# Arabidopsis thaliana Proteasome subunit beta type-5-A (PBE1)

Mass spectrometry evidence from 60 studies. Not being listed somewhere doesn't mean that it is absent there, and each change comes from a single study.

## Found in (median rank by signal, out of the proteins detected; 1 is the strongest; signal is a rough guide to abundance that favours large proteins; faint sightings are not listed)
embryo	#180 of 1900 (1 study)
mature pollen	#280 of 3700 (1 study)
seed	#880 of 7800 (1 study)
dry seed	#600 of 2800 (1 study)
root	#810 of 4800 (7 studies, 250 to 1800)
cell suspension culture	#830 of 4800 (1 study)
whole plant	#1100 of 4600 (5 studies, 800 to 2000)
seedling	#1000 of 3900 (18 studies, middle half 640 to 1300)
rosette	#930 of 3100 (4 studies, 610 to 2500)
leaf epidermis	#1000 of 3700 (1 study)
leaf epidermis (Arabidopsis thaliana with Fusarium graminearum)	#1100 of 3600 (1 study)
shoot	#1300 of 4400 (5 studies, 380 to 2000)
leaf	#1100 of 2900 (10 studies, middle half 830 to 1500)
seedling (Arabidopsis thaliana with Actinacidiphila bryophytorum)	#990 of 2400 (1 study)
cultured cells	#1200 of 3500 (3 studies, 970 to 1500)
seedling (Arabidopsis thaliana with Actinacidiphila cocklensis)	#1200 of 2400 (1 study)

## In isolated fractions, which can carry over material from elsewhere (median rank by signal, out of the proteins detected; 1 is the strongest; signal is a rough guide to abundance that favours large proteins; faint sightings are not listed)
hypocotyl, cytosol	#400 of 2900 (1 study)
leaf apoplast, apoplastic fluid	#320 of 1800 (1 study)
leaf apoplast, apoplastic fluid (Arabidopsis thaliana with Albugo laibachii)	#410 of 2000 (1 study)
leaf apoplast, apoplastic fluid (Arabidopsis thaliana with Albugo candida)	#440 of 2000 (1 study)
leaf, cell wall	#530 of 2300 (1 study)
cell suspension culture, soluble fraction	#880 of 6000 (1 study)
inflorescence, nuclei-enriched extract	#800 of 3200 (1 study)
seed, polysomes	#1300 of 6400 (1 study)
seed, monosomes	#1500 of 6300 (1 study)

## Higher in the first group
Cvi-0 vs Col-0, imbibed seeds, monosomal fraction [seeds of Arabidopsis thaliana accession Cvi-0 vs seeds of Arabidopsis thaliana accession Col-0]: 2.6-fold (n=3)
150 mM NaCl for 2 days vs untreated, in Col-0 [seedlings of Arabidopsis thaliana Col-0]: 2-fold (n=3)
lincomycin vs untreated, in Col-0 [6-day-old Arabidopsis thaliana Col-0 seedlings]: 1.6-fold (n=3)

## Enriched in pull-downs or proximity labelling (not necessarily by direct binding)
PAG1 pull-down vs untagged Col-0 control, both without ATP [affinity purifications from Arabidopsis thaliana seedlings]: 620-fold (n=3)
RPT4a pull-down vs untagged Col-0 control, both without ATP [affinity purifications from Arabidopsis thaliana seedlings]: 40-fold (n=3)
RPT4b pull-down vs untagged Col-0 control, both without ATP [affinity purifications from Arabidopsis thaliana seedlings]: 23-fold (n=3)
PAG1 pull-down vs untagged Col-0 control, both with ATP [affinity purifications from Arabidopsis thaliana seedlings]: 120-fold (n=3)
RPT4a pull-down vs untagged Col-0 control, both with ATP [affinity purifications from Arabidopsis thaliana seedlings]: 99-fold (n=3)
3HA-FBW2 pull-down vs Col-0 control [anti-HA immunoprecipitates from Arabidopsis thaliana seedlings]: 16-fold (n=4)
3HA-FBW2 pull-down in ago1-27 mutant vs Col-0 control [anti-HA immunoprecipitates from Arabidopsis thaliana seedlings]: 13-fold (n=4)

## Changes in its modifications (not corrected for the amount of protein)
K39 ubiquitination (K-ε-GG) (O23717): dexamethasone (10 µM, 6 h, VND7 induction) vs mock, in VND7-VP16-GR line [10-day-old Arabidopsis thaliana seedlings]: 3.1-fold higher (n=4)